## Equus caballus HBB – Hemoglobin subunit beta [P02062]

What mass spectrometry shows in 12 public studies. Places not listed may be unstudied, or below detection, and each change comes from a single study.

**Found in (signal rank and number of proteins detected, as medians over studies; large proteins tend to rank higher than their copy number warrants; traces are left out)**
- endometrium; no. 1 of 2000 (1 study)
- right atrium; no. 4 of 3900 (2 studies, 1 to 6)
- right ventricle; no. 6 of 4600 (1 study)
- left ventricle; no. 6 of 3600 (2 studies, 3 to 8)
- deep digital flexor tendon; no. 6 of 3900 (1 study)
- superficial digital flexor tendon; no. 8 of 4600 (1 study)
- left atrium; no. 8 of 3100 (3 studies, 1 to 29)
- common digital extensor tendon; no. 10 of 3800 (1 study)
- dental pulp; no. 5 of 880 (1 study)
- blood serum; no. 17 of 66 (1 study)
- peritoneal fluid; no. 30 of 100 (1 study)
- blood plasma; no. 36 of 91 (1 study)
- uterine fluid; no. 76 of 360 (1 study)
- synovial fluid; no. 100 of 420 (2 studies, 57 to 140)

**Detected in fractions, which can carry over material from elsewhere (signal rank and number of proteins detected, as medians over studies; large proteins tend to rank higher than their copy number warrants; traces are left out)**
- superficial digital flexor tendon, interfascicular matrix; no. 25 of 370 (1 study)
- superficial digital flexor tendon, fascicles; no. 42 of 230 (1 study)

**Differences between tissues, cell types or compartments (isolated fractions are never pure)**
- deep digital flexor tendon vs common digital extensor tendon — Equus caballus — 1.9-fold higher (n=19)